## Brigatinib versus vehicle in mouse Eml4-Alk variant 1 lung tumour-derived cells

Brigatinib is a second-generation ALK tyrosine kinase inhibitor that also inhibits other kinases. It was applied to cells derived from mouse lung tumours driven by Eml4-Alk variant 1 and compared with DMSO-treated cells from the same tumours.

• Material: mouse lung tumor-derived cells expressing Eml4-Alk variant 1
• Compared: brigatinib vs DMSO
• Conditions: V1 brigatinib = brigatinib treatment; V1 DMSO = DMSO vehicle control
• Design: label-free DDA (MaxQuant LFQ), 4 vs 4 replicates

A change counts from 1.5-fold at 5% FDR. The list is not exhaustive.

Of 1608 proteins tested, 28 were higher and 12 lower in “V1 brigatinib” than in “V1 DMSO”.

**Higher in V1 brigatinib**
• Abcb1b ATP-dependent translocase ABCB1	120x, q=0.04
• S100a4 Protein S100-A4	7x, q=0.03
• Itgav Integrin alpha-V	6.7x, q=0.04
• Myl12a Myosin, light chain 12A, regulatory, non-sarcomeric	5.5x, q=0.02
• Cast Calpastatin	5.4x, q=0.02
• Cald1 Caldesmon 1	5x, q=0.03
• Zyx Zyxin	5x, q=0.02
• Cav1 Caveolin-1	4.9x, q=0.04
• Maoa Amine oxidase [flavin-containing] A	4.7x, q=0.05
• Sec22b Vesicle-trafficking protein SEC22b	4.6x, q=0.03
• Cnn3 Calponin-3	4.2x, q=0.04
• Lgals1 Galectin-1	4.2x, q=0.02
• Fkbp10 Peptidyl-prolyl cis-trans isomerase FKBP10	4.1x, q=0.03
• Pfkm ATP-dependent 6-phosphofructokinase, muscle type	4.1x, q=0.02
• Gpc1 Glypican-1	3.8x, q=0.03
• Ptms Parathymosin	3.6x, q=0.02
• Myl6 Myosin light polypeptide 6	3.4x, q=0.02
• Sh3glb1 Endophilin-B1	3.2x, q=0.05
• Prkacb cAMP-dependent protein kinase catalytic subunit beta	2.9x, q=0.04
• Ttll12 Tubulin--tyrosine ligase-like protein 12	2.9x, q=0.04
• Tagln2 Transgelin-2	2.7x, q=0.04
• Cyb5r3 NADH-cytochrome b5 reductase 3	2.6x, q=0.03
• Fscn1 Fascin	2.6x, q=0.02
• Ahnak2	2.5x, q=0.03
• Anxa1 Annexin A1	2.4x, q=0.04
• Usp9x Ubiquitin carboxyl-terminal hydrolase 9X	2.3x, q=0.04
• Slc25a24 Mitochondrial adenyl nucleotide antiporter SLC25A24	2.2x, q=0.05
• Myh9 Myosin-9	1.9x, q=0.05

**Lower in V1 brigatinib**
• Gprc5a Retinoic acid-induced protein 3	7.9x, q=0.04
• Anp32e Acidic leucine-rich nuclear phosphoprotein 32 family member E	5.5x, q=0.04
• Set Protein SET	4.5x, q=0.03
• Nolc1 Nucleolar and coiled-body phosphoprotein 1	3.6x, q=0.02
• Itga6 Integrin alpha-6	3.5x, q=0.02
• Tspan8 Tetraspanin-8	3.5x, q=0.02
• Ebna1bp2 Probable rRNA-processing protein EBP2	3.5x, q=0.04
• Dsp Desmoplakin	3.2x, q=0.03
• Casp3 Caspase-3	3x, q=0.03
• Mrto4 mRNA turnover protein 4 homolog	2.8x, q=0.04
• Wbp11 WW domain-binding protein 11	2.7x, q=0.04
• Tfrc Transferrin receptor protein 1	2.4x, q=0.02

The drug-efflux pump ABCB1 (Abcb1b) shows by far the largest rise. Mesenchymal and contractile proteins (S100A4, caldesmon, zyxin, caveolin-1, calponin-3, galectin-1) go up, while epithelial adhesion proteins (desmoplakin, integrin alpha-6, tetraspanin-8) go down. This points to a shift away from an epithelial state under treatment.